## Proteins in the brain of a farmed rainbow trout after electrical stunning at slaughter (1 to 457 of 1373)

This is the whole brain of one farmed rainbow trout that was stunned electrically at slaughter. The study compared the fish brain's response to four stunning methods: electrical stunning, asphyxia (the method in common use), fast chilling in liquid water at -8 °C, and anaesthesia with MS-222, a sodium-channel-blocking fish anaesthetic. Proteins were matched against sequences from several salmonid species, so some identifications come from close relatives such as coho salmon.

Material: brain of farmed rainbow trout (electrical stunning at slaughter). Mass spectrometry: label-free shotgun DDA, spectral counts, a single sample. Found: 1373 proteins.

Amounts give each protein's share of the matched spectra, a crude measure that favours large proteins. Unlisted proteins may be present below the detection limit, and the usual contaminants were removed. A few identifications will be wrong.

rank	id	protein_name	abundance (%)
1	A0A8C7KRT8	Creatine kinase	1.8
2	LOC110512994	ACTB protein	1.6
3	GSONMT00008794001	Spectrin alpha chain, non-erythrocytic 1	1.1
4	neff1	Neuronal intermediate filament family member 1	1.1
5	A0A8K9V4P7	Dihydropyrimidinase like 3	0.9
6	GSONMT00003999001	Dynein cytoplasmic 1 heavy chain 1	0.88
7	GSONMT00045663001	Flj13639	0.83
8	A0A8K9V0F6	Microtubule-associated protein 1Ab	0.83
9	GSONMT00079644001	Tubulin beta chain	0.82
10	GSONMT00009044001	Ependymin II	0.8
11	LOC110530138	Spectrin beta chain	0.68
12	GSONMT00057991001	Glial fibrillary acidic protein	0.67
13	A0A8K9X6Y7	Syntaxin binding protein 1a	0.67
14	A0A8L0DVP9	Microtubule-associated protein 1Ab	0.63
15	om-ii	Ependymin	0.61
16	A0A8K9UW56	Vitamin D-binding protein	0.6
17	A0A8C7VZ14	Internexin neuronal intermediate filament protein, alpha b	0.6
18	GSONMT00052888001	Pyruvate kinase	0.53
19	GSONMT00066389001	ATP synthase subunit alpha	0.53
20	GSONMT00014431001	Vesicle-fusing ATPase	0.5
21	A0A8C7V8X9	Neurofilament medium polypeptide	0.47
22	A0A8C7PFC3	Alpha-1,4 glucan phosphorylase	0.42
23	GSONMT00077563001	Heat shock cognate 71 kDa protein	0.41
24	A0A8C7NWI9	Rab GDP dissociation inhibitor	0.4
25	A0A8C7UN01	Dihydropyrimidinase-related protein 2	0.4
26	GSONMT00056789001	Aconitate hydratase, mitochondrial	0.38
27	GSONMT00055114001	ACTC protein	0.38
28	A0A8C7GB43	Heat shock protein 90, alpha (cytosolic), class A member 1, tandem duplicate 2	0.37
29	GSONMT00066735001	Fatty acid binding protein 7, brain, b	0.37
30	ATP6V1A	H(+)-transporting two-sector ATPase	0.36
31	A0A8K9UEH7	Microtubule-associated protein 1Aa	0.35
32	LOC110538156	Vesicle amine transport 1	0.34
33	flna	Filamin A, alpha (actin binding protein 280)	0.34
34	A0A8C7UD74	GLOBIN domain-containing protein	0.34
35	Q9PT13	Serotransferrin	0.34
36	A0A8C7TCD5	Collagen alpha-3(VI) chain	0.33
37	GSONMT00073030001	Glucose-6-phosphate isomerase	0.31
38	LOC109907628	Cytosolic non-specific dipeptidase-like	0.31
39	ATP1B1	Sodium/potassium-transporting ATPase subunit beta	0.3
40	A0A8K9URS0	Calcium-transporting ATPase	0.28
41	GSONMT00053315001	Tr-type G domain-containing protein	0.28
42	MDH1	Malate dehydrogenase	0.28
43	vim	Vimentin	0.27
44	LOC109864373	L-lactate dehydrogenase	0.27
45	LOC110534017	Spectrin beta chain	0.26
46	GSONMT00064960001	Synapsin-1	0.24
47	A0A8C7KKS9	Pyruvate carboxylase	0.24
48	MYH9	Myosin, heavy chain 9b, non-muscle	0.24
49	GSONMT00036576001	Aconitate hydratase, mitochondrial	0.23
50	A0A8K9WVB4	UBA_e1_C domain-containing protein	0.23
51	A0A8C7Q4Q0	Neurofilament medium polypeptide	0.23
52	GSONMT00062610001	Myelin basic protein	0.23
53	GSONMT00014379001	Flj13639	0.23
54	C1BG68	Hemoglobin, alpha adult 2	0.22
55	GSONMT00022876001	Amino acid transporter	0.22
56	GSONMT00075456001	Hexokinase	0.22
57	LOC109899844	Phosphoglycerate mutase	0.22
58	LOC110509478	Acetyltransferase component of pyruvate dehydrogenase complex	0.22
59	LOC109893096	Calcium-transporting ATPase	0.21
60	GSONMT00070485001	IF rod domain-containing protein	0.21
61	GSONMT00080193001	Amidohydro-rel domain-containing protein	0.21
62	YWHAB	Tyrosine 3-monooxygenase/tryptophan 5-monooxygenase activation protein, beta polypeptide a	0.21
63	stx1b	Syntaxin-1b	0.21
64	LOC109904094	Heat shock 70 kDa protein 4L	0.21
65	FLNB	Filamin B	0.21
66	GSONMT00010164001	IF rod domain-containing protein	0.21
67	GSONMT00025708001	Triosephosphate isomerase	0.21
68	LOC110512505	Si:dkeyp-77h1.4	0.2
69	LOC109905314	Sodium/potassium-transporting ATPase subunit beta	0.2
70	LOC110503925	Fructose-bisphosphate aldolase	0.2
71	GSONMT00054595001	Tubulin beta chain	0.19
72	A0A8C7UPV4	MICOS complex subunit MIC60	0.19
73	LOC116362115	4-aminobutyrate aminotransferase, mitochondrial	0.19
74	A0A8K9UC43	Dmx-like 2	0.18
75	rtn4	Reticulon	0.18
76	A0A8C7R9A6	Microtubule-associated protein	0.18
77	SPTBN1	Spectrin beta chain	0.18
78	GSONMT00080933001	Citrate synthase	0.18
79	A0A8K9UFT1	Myosin VAa	0.18
80	A0A8C7NX96	Synaptosomal-associated protein	0.18
81	LOC109865302	Myosin-10	0.18
82	GSONMT00071424001	Phosphoglycerate kinase	0.18
83	LOC110497848	Reticulon	0.18
84	GSONMT00003658001	Dihydrolipoyl dehydrogenase	0.17
85	fabp7b	Fatty acid binding protein 7, brain, b	0.17
86	GSONMT00062364001	Fatty acid synthase	0.17
87	GRP78	78 kDa glucose-regulated protein	0.17
88	A0A8K9UPR4	Phosphoinositide 5-phosphatase	0.17
89	A0A8C8IYS1	Voltage-dependent anion-selective channel protein 1	0.17
90	GOT1	Aspartate aminotransferase	0.17
91	A0A8C8EMG9	Calcium-transporting ATPase	0.17
92	LOC109899776	Spectrin beta chain	0.17
93	A0A8C7SNS4	Plectin b	0.17
94	LOC118939581	Complement C3	0.17
95	CD56	Neural cell adhesion molecule 1 isoform 180b	0.17
96	LOC110488781	Atlastin 3	0.17
97	LOC109891389	Keratin, type I cytoskeletal 18	0.17
98	LOC112248652	Low molecular weight neuronal intermediate filament-like	0.16
99	A0A8C7MMA9	ADP/ATP translocase	0.16
100	LOC109905555	Alpha-actinin-4-like	0.16
101	A0A8C7LTK4	Pyruvate dehydrogenase E1 component subunit beta	0.16
102	LOC109868681	Protein bassoon	0.16
103	GSONMT00023914001	Isocitrate dehydrogenase	0.16
104	GSONMT00079168001	Carbonic anhydrase	0.16
105	GSONMT00064821001	ATP-citrate synthase	0.16
106	ndrg2	Protein NDRG2	0.16
107	GSONMT00066634001	Protein phosphatase 2 scaffold subunit Abeta	0.16
108	GSONMT00080429001	Beta-soluble NSF attachment protein	0.15
109	GSONMT00075297001	Neurofilament medium polypeptide	0.15
110	A0A8C7R8Z6	Tenascin C	0.15
111	GSONMT00049619001	Aminopeptidase	0.15
112	A0A8C7VC49	Ubiquinol-cytochrome c reductase core protein 2a	0.15
113	GSONMT00066212001	WD repeat-containing protein 1	0.15
114	GSONMT00050988001	Peptidyl-prolyl cis-trans isomerase	0.15
115	GSONMT00045609001	Hemopexin	0.15
116	GSONMT00035428001	Sodium/potassium-transporting ATPase subunit beta	0.15
117	LOC109892320	Alpha-adducin-like	0.15
118	A0A8K9V5S1	Ubiquitin carboxyl-terminal hydrolase	0.15
119	MARCKS	Myristoylated alanine rich protein kinase C substrate	0.15
120	GSONMT00046981001	HATPase_c domain-containing protein	0.15
121	A0A8C7NNR8	TRANSKETOLASE_1 domain-containing protein	0.15
122	GSONMT00070788001	V-type proton ATPase subunit E 1-like	0.14
123	GSONMT00040095001	Heat shock cognate 71 kDa protein	0.14
124	LOC110494531	Ubiquinol-cytochrome c reductase core protein 1	0.14
125	A0A8C7VJT1	Epoxide hydrolase 2, cytoplasmic	0.14
126	LOC109868904	Synapsin-2	0.14
127	LOC110523380	Microtubule-associated protein 1B	0.14
128	A0A8K9WTB6	Ankyrin 2	0.14
129	GSONMT00072912001	T-complex protein 1 subunit delta	0.14
130	LOC110486351	Hemoglobin subunit alpha-4	0.14
131	GSONMT00074115001	Glutamate receptor	0.14
132	GSONMT00069383001	Peroxiredoxin-5	0.14
133	LOC110531852	Reticulon	0.14
134	SLC4A4	Anion exchange protein	0.13
135	A0A8C7TIT2	Microtubule-associated protein	0.13
136	LOC109886934	Myosin-11-like	0.13
137	lmnb1	Lamin B1	0.13
138	GSONMT00018022001	Heterogeneous nuclear ribonucleoprotein M	0.13
139	GSONMT00050906001	26S proteasome non-ATPase regulatory subunit 2	0.12
140	GSONMT00065694001	ENTH domain-containing protein	0.12
141	A0A8C7PAD5	Heat shock protein 12A	0.12
142	A0A8C7PF49	Solute carrier family 25 member 12	0.12
143	GSONMT00054306001	Phosphoglycerate mutase	0.12
144	A0A8C7RNY1	V-type proton ATPase subunit H	0.12
145	apoe	Apolipoprotein E	0.12
146	A0A8C7P0G8	Tubulin alpha chain	0.12
147	GSONMT00006931001	Protein disulfide-isomerase	0.12
148	neff2	IF rod domain-containing protein	0.12
149	GSONMT00001777001	6-phosphogluconate dehydrogenase, decarboxylating	0.12
150	gdh03	Glutamate dehydrogenase	0.12
151	LOC109877957	Dihydropyrimidinase-related protein 2-like	0.12
152	A0A8C7R3W9	Aspartate aminotransferase	0.12
153	GSONMT00014222001	IF rod domain-containing protein	0.12
154	A0A8C7SXZ0	Ubiquitin carboxyl-terminal hydrolase	0.12
155	LOC109882873	Mitochondrial import receptor subunit TOM70-like	0.12
156	GSONMT00052298001	GLOBIN domain-containing protein	0.12
157	GSONMT00056290001	Actin-related protein 3	0.12
158	A0A8C7PFY9	NADH-ubiquinone oxidoreductase 75 kDa subunit, mitochondrial	0.12
159	GSONMT00074472001	Isocitrate dehydrogenase	0.12
160	krt18b	IF rod domain-containing protein	0.12
161	slc25a11	Solute carrier family 25 member 11	0.12
162	A0A8K9XFK1	Piccolo presynaptic cytomatrix protein a	0.12
163	GSONMT00043971001	Si:dkey-276j7.1	0.12
164	A0A8K9XRE7	Fascin	0.12
165	SUCLA2	Succinate--CoA ligase	0.12
166	ywhaqa	14-3-3C1 protein	0.11
167	GSONMT00072631001	Adenylyl cyclase-associated protein	0.11
168	A0A8C7LH87	Hemopexin	0.11
169	LOC109898318	Collagen alpha-1(I) chain-like	0.11
170	GSONMT00080405001	Creatine kinase	0.11
171	MACF1	Microtubule actin crosslinking factor 1	0.11
172	A0A8C7S9W4	Microtubule-associated protein	0.11
173	LOC109876944	Microtubule-associated protein	0.11
174	GSONMT00021472001	Peptidyl-prolyl cis-trans isomerase	0.11
175	GSONMT00058662001	Peroxiredoxin-1	0.11
176	ADD3	Adducin 3	0.11
177	GSONMT00022085001	Calnexin	0.11
178	A0A8C7Q0F5	Collagen, type I, alpha 2	0.11
179	slmapb	Sarcolemma associated protein b	0.11
180	A0A8C7UT08	Clathrin heavy chain	0.11
181	A0A8K9VC04	Ryanodine receptor 2	0.11
182	CNTN1	Contactin 1	0.11
183	A0A8C7U2R8	Heat shock protein 4b	0.11
184	A0A8C7PFN6	T-complex protein 1 subunit beta	0.11
185	GSONMT00036728001	Protein disulfide-isomerase	0.11
186	A0A8C7S873	Prolyl-tRNA synthetase	0.11
187	GSONMT00008964001	Ras-related protein Rab-3	0.11
188	FH	Fumarate hydratase, mitochondrial	0.11
189	GSONMT00009786001	Mitogen-activated protein kinase	0.11
190	GSONMT00064540001	Core histone macro-H2A	0.11
191	AARS	Alanine--tRNA ligase	0.11
192	HUWE1	HECT-type E3 ubiquitin transferase	0.11
193	LOC112216124	Protein kinase C and casein kinase substrate in neurons protein 1	0.11
194	LOC110536774	Asparagine--tRNA ligase	0.11
195	GSONMT00080776001	AAA domain-containing protein	0.11
196	LOC109869263	ATP synthase subunit b	0.11
197	amph	Amphiphysin	0.11
198	WDR7	WD repeat domain 7	0.11
199	A0A8C7QL85	Microtubule-associated protein	0.11
200	GSONMT00015223001	A-kinase anchor protein 12	0.1
201	GSONMT00011987001	Proton-translocating NAD(P)(+) transhydrogenase	0.1
202	ywhag2	3-monooxygenase/tryptophan 5-monooxygenase activation protein, gamma polypeptide 2	0.1
203	GSONMT00049150001	Methanethiol oxidase	0.1
204	GSONMT00006941001	T-complex protein 1 subunit eta	0.1
205	GSONMT00008810001	Globin domain-containing protein	0.1
206	cp	Ceruloplasmin	0.1
207	SPTAN1	Spectrin alpha chain, non-erythrocytic 1	0.1
208	GSONMT00058067001	Stress-70 protein, mitochondrial	0.1
209	A0A8C7VPU9	L1 cell adhesion molecule	0.1
210	acat1	Acetyl-CoA acetyltransferase 1	0.1
211	GSONMT00067274001	Aldehyde dehydrogenase (NAD(+))	0.1
212	A0A8C7UN94	Malic enzyme	0.1
213	LOC110538182	2',3'-cyclic-nucleotide 3'-phosphodiesterase	0.1
214	GSONMT00078953001	Synapsin-1	0.1
215	CSTEINMANNI_LOCUS4411366	ATP synthase subunit d, mitochondrial	0.1
216	A0A8C7VKT8	Malic enzyme	0.1
217	A0A8C7T622	Succinate dehydrogenase [ubiquinone] flavoprotein subunit, mitochondrial	0.1
218	A0A8C7QZI2	Aldehyde dehydrogenase 9 family, member A1a, tandem duplicate 1	0.1
219	GSONMT00058644001	Cytoplasmic aconitate hydratase	0.1
220	GSONMT00007360001	Pyruvate dehydrogenase E1 component subunit alpha	0.094
221	A0A8K9UP21	Solute carrier family 12 member 5b	0.094
222	GSONMT00022076001	Septin	0.094
223	A0A8C7H6C1	Hydroxyacyl-CoA dehydrogenase trifunctional multienzyme complex subunit beta	0.094
224	A0A8C7TPP8	Microtubule-associated protein	0.094
225	GSONMT00007303001	Synapsin-2	0.094
226	A0A8C7VG22	Synapsin III	0.094
227	GSONMT00079987001	Heterogeneous nuclear ribonucleoprotein A1	0.094
228	NAMPT	Nicotinamide phosphoribosyltransferase	0.094
229	GSONMT00058618001	Cytochrome c oxidase subunit 4	0.094
230	GSONMT00032093001	60 kDa heat shock protein, mitochondrial	0.094
231	GSONMT00003404001	T-complex protein 1 subunit epsilon	0.094
232	GSONMT00078966001	Dihydropyrimidinase-related protein 2	0.094
233	A0A8K9WQ60	Collagen, type VI, alpha 1	0.094
234	LOC110534753	Brevican	0.094
235	LOC109910218	Neuroblast differentiation-associated protein AHNAK	0.094
236	LOC109902747	Plasticin-like	0.094
237	GSONMT00070359001	Adenosylhomocysteinase	0.094
238	GSONMT00020229001	RNA helicase	0.094
239	GSONMT00012021001	Copine I	0.094
240	GSONMT00003082001	Glutamate decarboxylase 2	0.094
241	LOC116352912	Neurofilament medium polypeptide	0.089
242	TKT	Transketolase-like	0.089
243	LOC109873768	FHA domain-containing protein FhaA	0.089
244	gstr	Glutathione S-transferase rho	0.089
245	GSONMT00081823001	Glutamate receptor	0.089
246	GSONMT00079910001	Neurofilament heavy polypeptide-like	0.089
247	A0A8K9UMC4	Neuronal cell adhesion molecule a	0.089
248	LOC109867072	Dynamin-1-like protein	0.089
249	LOC109895900	Drebrin-like protein B	0.089
250	GSONMT00051619001	N-ethylmaleimide-sensitive factor attachment protein, beta	0.089
251	GSONMT00053047001	PLSL protein	0.089
252	LOC109884183	Phosphoinositide phospholipase C	0.089
253	GSONMT00015078001	Sidoreflexin	0.089
254	A0A8C7WI76	Reticulon	0.089
255	LOC110509597	Microtubule-associated protein 1B	0.089
256	A0A8K9UL92	Collapsin response mediator protein 1	0.089
257	A0A8K9WRS1	Tumor protein p53 binding protein, 1	0.089
258	A0A8C7RJX5	Sidoreflexin	0.089
259	RTN1	Reticulon	0.089
260	apoa-i-1	Apolipoprotein A-I-1	0.083
261	LOC110490780	Staphylococcal nuclease domain-containing protein	0.083
262	GSONMT00002579001	Solute carrier family 12 member 2-like	0.083
263	LOC109896032	F-actin-capping protein subunit beta	0.083
264	LOC109880206	3-hydroxyisobutyrate dehydrogenase	0.083
265	GSONMT00030425001	T-complex protein 1 subunit gamma	0.083
266	tufm	Elongation factor Tu	0.083
267	ALDH1L1	10-formyltetrahydrofolate dehydrogenase	0.083
268	A0A8C7NZF2	Collagen, type XII, alpha 1a	0.083
269	LOC110526352	Pyruvate kinase	0.083
270	A0A8K9XSM0	Calnexin	0.083
271	LOC110494376	Ciliary rootlet coiled-coil, rootletin	0.083
272	GSONMT00038597001	DDHD domain-containing protein	0.083
273	A0A8C7LNF7	Alpha-1,4 glucan phosphorylase	0.083
274	LOC109883862	Myelin expression factor 2-like	0.083
275	rpl4	Ribosomal protein L4	0.083
276	A0A8C7LXL5	D-3-phosphoglycerate dehydrogenase	0.083
277	GSONMT00072569001	Scaffold attachment factor B	0.083
278	A0A8C7HJG7	Proton-translocating NAD(P)(+) transhydrogenase	0.083
279	GSONMT00061769001	Lamin-B2	0.083
280	A0A8C7JYB6	Protein kinase C	0.083
281	GSONMT00077952001	Phosphoglucomutase (alpha-D-glucose-1,6-bisphosphate-dependent)	0.083
282	A0A8C7SN97	Reticulon	0.083
283	LOC109885244	Tropomodulin-3-like	0.077
284	LOC110525153	14_3_3 domain-containing protein	0.077
285	CMPK1	UMP-CMP kinase	0.077
286	GSONMT00016520001	Phosphoglycerate mutase	0.077
287	GSONMT00080773001	CD59 molecule (CD59 blood group)	0.077
288	GSONMT00037543001	Heterogeneous nuclear ribonucleoprotein L	0.077
289	A0A8C7S153	Pyr_redox_2 domain-containing protein	0.077
290	LOC110530311	Tenascin R (restrictin, janusin)	0.077
291	GSONMT00077084001	Myelin-associated glycoprotein-like	0.077
292	GSONMT00003732001	Peptidylprolyl isomerase	0.077
293	GSONMT00025016001	Rabphilin-3A Exophilin-1	0.077
294	A0A8C7TH26	Glutathione S-transferase	0.077
295	A0A8C7UL00	Tenascin C	0.077
296	A0A8C7SRT6	Myosin XVIIIAb	0.077
297	GSONMT00075751001	TMF_TATA_bd domain-containing protein	0.077
298	yars1	Tyrosine--tRNA ligase	0.077
299	A0A8C7H4C8	Plexin A3	0.077
300	opa1	Dynamin-like 120 kDa protein, mitochondrial	0.077
301	GSONMT00060099001	Serine aminopeptidase S33 domain-containing protein	0.077
302	A0A8C7T684	Annexin	0.077
303	A0A8C7TGT8	Splicing factor, proline-and glutamine-rich	0.077
304	GSONMT00069535001	Peroxiredoxin-5	0.077
305	GSONMT00074742001	V-SNARE coiled-coil homology domain-containing protein	0.077
306	A0A8C7PD62	Heat shock protein 4a	0.077
307	A0A8C8IJM8	Rho GDP dissociation inhibitor (GDI) alpha	0.071
308	LOC109875224	Microtubule-associated protein	0.071
309	GSONMT00076545001	SERPIN domain-containing protein	0.071
310	fetub	Fetuin B	0.071
311	GSONMT00029601001	Aldedh domain-containing protein	0.071
312	SYN2	Synapsin-2	0.071
313	A0A8C7S2R5	Alpha-1,4 glucan phosphorylase	0.071
314	GSONMT00079101001	NIPSNAP domain-containing protein	0.071
315	LOC109895537	NADH dehydrogenase [ubiquinone] iron-sulfur protein 3, mitochondrial	0.071
316	A0A8C7MZ07	Ras homolog gene family, member Aa	0.071
317	GSONMT00080692001	40S_SA_C domain-containing protein	0.071
318	PLCB4	1-phosphatidylinositol 4,5-bisphosphate phosphodiesterase	0.071
319	GSONMT00078090001	Peroxiredoxin 3	0.071
320	A0A8C7PXW5	Neuronal migration protein doublecortin	0.071
321	GSONMT00019811001	PCI domain-containing protein	0.071
322	A0A8C7RF48	Breast carcinoma amplified sequence 1	0.071
323	npepl1	Aminopeptidase like 1	0.071
324	A0A8K9UWS1	Eukaryotic translation elongation factor 1 gamma	0.071
325	GSONMT00080903001	HATPase_c domain-containing protein	0.071
326	GSONMT00064316001	Heterogeneous nuclear ribonucleoprotein R	0.071
327	A0A8C7K6E0	B30.2/SPRY domain-containing protein	0.071
328	A0A8C7PXA2	Multifunctional fusion protein	0.071
329	A0A8C7RLA7	Calcium-transporting ATPase	0.071
330	A0A8K9UU11	Erythrocyte membrane protein band 4.1-like 3a	0.071
331	LOC110487897	Programmed cell death 6 interacting protein	0.071
332	A0A8C7RCY2	Epsin 1b	0.071
333	GSONMT00071943001	26S proteasome regulatory subunit 6B	0.071
334	LOC110493470	Internexin neuronal intermediate filament protein, alpha b	0.071
335	GSONMT00022242001	Apolipoprotein A-II	0.071
336	GSONMT00038770001	Secernin-2	0.065
337	A0A8K9XQW2	A kinase (PRKA) anchor protein 8-like	0.065
338	GSONMT00038674001	RNA binding motif protein 4.3	0.065
339	GSONMT00043865001	aldose reductase	0.065
340	GSONMT00028354001	Poly(RC)-binding protein 2	0.065
341	GSONMT00081389001	Protein deglycase	0.065
342	LOC110535992	IF rod domain-containing protein	0.065
343	LOC109897153	4F2 cell-surface antigen heavy chain-like	0.065
344	LOC106578380	phosphatidylinositol 5-phosphate 4-kinase type-2 alpha isoform X2	0.065
345	GSONMT00067664001	Apolipoprotein M	0.065
346	A0A8C7TGS1	Neurofascin homolog (chicken) a	0.065
347	A0A8C7UEI2	Alpha-2-macroglobulin-like	0.065
348	KIF5C	Kinesin-like protein	0.065
349	A0A8C7HB08	Propionyl-CoA carboxylase alpha chain, mitochondrial	0.065
350	LOC116376524	Double-stranded RNA-specific adenosine deaminase-like	0.065
351	GSONMT00034361001	Glycogen debranching enzyme	0.065
352	GSONMT00012477001	10-formyltetrahydrofolate dehydrogenase	0.065
353	A0A8K9UPX1	Myosin, heavy chain 14, non-muscle	0.065
354	GSONMT00081666001	Protein disulfide-isomerase	0.065
355	GS02	Glutamine synthetase	0.065
356	OLA1	Obg-like ATPase 1	0.065
357	LOC110487896	Fatty acid binding protein 3, muscle and heart	0.065
358	A0A8C7SAU1	Oxidation resistance protein 1	0.065
359	LOC110495228	N-terminal EF-hand calcium binding protein 2	0.065
360	LOC109909002	Sodium/calcium exchanger 2-like	0.065
361	A0A8C7NX00	Hydroxysteroid dehydrogenase like 2	0.065
362	A0A8C8H0G7	Acetyl-CoA acetyltransferase 2	0.065
363	A0A8C7TTM2	von Willebrand factor A domain containing 5A	0.065
364	NT5DC1	5'-nucleotidase domain containing 1	0.065
365	GSONMT00067681001	Acetyl-CoA acyltransferase 2	0.065
366	GSONMT00007135001	Annexin	0.065
367	GSONMT00040083001	DPYL5	0.065
368	LOC110503611	Si:ch211-137a8.4	0.065
369	WDR11	WD repeat domain 11	0.065
370	GSONMT00045509001	N-ethylmaleimide-sensitive factor attachment protein, gamma a	0.065
371	GSONMT00070930001	MSP domain-containing protein	0.065
372	A0A8C8CH80	G protein subunit beta 4	0.065
373	GSONMT00003836001	ADP/ATP translocase	0.065
374	GSONMT00034819001	Heterogeneous nuclear ribonucleoprotein U-like protein 1	0.065
375	GSONMT00054240001	Serine/threonine-protein phosphatase	0.065
376	GSONMT00030405001	Succinate-semialdehyde dehydrogenase	0.065
377	GSONMT00070454001	RNA helicase	0.065
378	LOC109865785	Aspartate--tRNA ligase, cytoplasmic	0.065
379	LOC118936592	Alpha-2-macroglobulin-like	0.059
380	A0A8C7R438	Succinyl-CoA:3-ketoacid-coenzyme A transferase	0.059
381	A0A8C7UGT1	Apoptosis inducing factor mitochondrion associated 1	0.059
382	A0A8C7TGY6	DJ-1_PfpI domain-containing protein	0.059
383	GSONMT00063563001	Ras-related C3 botulinum toxin substrate 1	0.059
384	GSONMT00024665001	Dihydrolipoyllysine-residue succinyltransferase component of 2-oxoglutarate dehydrogenase complex, mitochondrial	0.059
385	GSONMT00050116001	Transgelin-3	0.059
386	LOC110515097	Synaptic vesicle glycoprotein 2A	0.059
387	LOC110514420	Chondroitin sulfate proteoglycan 5a	0.059
388	GSONMT00006386001	Voltage-dependent anion-selective channel protein 3	0.059
389	GSONMT00081736001	Ribosomal protein	0.059
390	GSONMT00068765001	60S acidic ribosomal protein P0	0.059
391	GSONMT00048924001	Ependymin-like	0.059
392	GSONMT00062283001	High mobility group protein B1	0.059
393	GSONMT00023856001	ATP synthase subunit gamma	0.059
394	LOC109887305	Farnesyl pyrophosphate synthase-like	0.059
395	HINT1	Histidine triad nucleotide binding protein 1	0.059
396	CAPZA2	F-actin-capping protein subunit alpha	0.059
397	A0A8C7RV84	PVR cell adhesion molecule related 2 like	0.059
398	A0A8C8JIU0	Drebrin 1	0.059
399	LOC110514755	Semaphorin-1A	0.059
400	VAT1	Vesicle amine transport 1	0.059
401	GSONMT00062504001	MAP kinase-activating death domain protein	0.059
402	GSONMT00057526001	Gal_mutarotas_2 domain-containing protein	0.059
403	GSONMT00040295001	Protein phosphatase 1 regulatory subunit 22	0.059
404	GSONMT00049407001	Cell adhesion molecule L1-like b	0.059
405	acadm	40S ribosomal protein S8	0.059
406	A0A8K9UYF5	Cell adhesion associated, oncogene regulated	0.059
407	A0A8C7T4G1	Receptor-type tyrosine-protein phosphatase N2-like	0.059
408	basp1	Brain acid soluble protein 1	0.059
409	A0A8C7IAQ4	Septin	0.059
410	GSONMT00068351001	Protein-serine/threonine phosphatase	0.059
411	GSONMT00050724001	Stress-induced-phosphoprotein 1	0.059
412	GSONMT00065573001	NADH:ubiquinone oxidoreductase subunit A9a	0.059
413	GSONMT00015952001	PPM-type phosphatase domain-containing protein	0.059
414	GSONMT00000219001	RNA helicase	0.059
415	GSONMT00007567001	Transcriptional activator protein Pur-alpha	0.059
416	LOC116353892	Sodium/potassium-transporting ATPase subunit beta	0.059
417	LOC106593504	ELAV-like protein	0.059
418	GSONMT00056779001	Uncharacterized protein	0.059
419	GSONMT00071499001	DZF domain-containing protein	0.059
420	SLC25A12	Calcium-binding mitochondrial carrier protein Aralar1-like	0.059
421	GSONMT00043035001	PCI domain-containing protein	0.059
422	LOC106584035	putative tyrosine-protein phosphatase auxilin isoform X3	0.059
423	LRPPRC	Leucine rich pentatricopeptide repeat containing	0.059
424	A0A8K9UXA7	Carboxypeptidase E	0.059
425	ahcyl2	Adenosylhomocysteinase like 2	0.059
426	A0A8C7IJ87	SERPIN domain-containing protein	0.059
427	A0A8C7R2N5	Transaldolase	0.059
428	hdlbp	High density lipoprotein binding protein	0.059
429	A0A8C7RZQ4	AP2 associated kinase 1b	0.059
430	A0A8C7SP21	Hydroxymethylglutaryl-CoA synthase	0.059
431	GSONMT00063560001	Ubiquinol-cytochrome c reductase core protein 2b	0.059
432	A0A8K9UXV4	Solute carrier family 25 member 22a	0.059
433	LOC110512944	NAC-A/B domain-containing protein	0.059
434	A0A8C7PB88	Vitellogenin domain-containing protein	0.059
435	A0A8C7LCS9	Calpain catalytic domain-containing protein	0.059
436	LOC109902923	Clathrin coat assembly protein AP180	0.053
437	EIF3A	Eukaryotic translation initiation factor 3 subunit A	0.053
438	GSONMT00005331001	Flotillin	0.053
439	A0A8C7Q2G3	CAP-GLY domain containing linker protein 2	0.053
440	A0A8C7LZV9	Cysteine--tRNA ligase	0.053
441	A0A8C7QRY9	Hydroxyacylglutathione hydrolase	0.053
442	A0A8C7G122	RNA binding motif protein 4.1	0.053
443	MYH10	Myosin-10-like	0.053
444	EPB41L1	Band 4.1-like protein 1	0.053
445	A0A8C7Q087	ATP synthase subunit O, mitochondrial	0.053
446	A0A8C7PTG2	Glutamate receptor	0.053
447	AK1	Adenylate kinase isoenzyme 1	0.053
448	GSONMT00050389001	Nardilysin	0.053
449	LOC109878504	Fatty acid-binding protein, intestinal	0.053
450	GSONMT00039787001	Phosphoglycerate kinase	0.053
451	A0A8C7QR23	ATP synthase subunit alpha	0.053
452	GSONMT00038840001	Malate dehydrogenase	0.053
453	GSONMT00082003001	Calcineurin subunit B type 1	0.053
454	GSONMT00046485001	Galectin	0.053
455	A0A8C7L9I2	Coactosin-like F-actin binding protein 1	0.053
456	A0A8K9XB15	MARCKS-like 1b	0.053
457	A0A8C7UJS8	GLOBIN domain-containing protein	0.053

Neuronal structural proteins rank high, including spectrins, microtubule-associated protein 1A, neurofilament medium chain, internexin and the fish neuronal intermediate filament protein. Glial fibrillary acidic protein and fatty acid binding protein 7 point to astrocytes and radial glia. Ependymin, a glycoprotein that is abundant in the fish brain and cerebrospinal fluid, is prominent, while serotransferrin, vitamin D-binding protein and a globin probably come from blood in the tissue.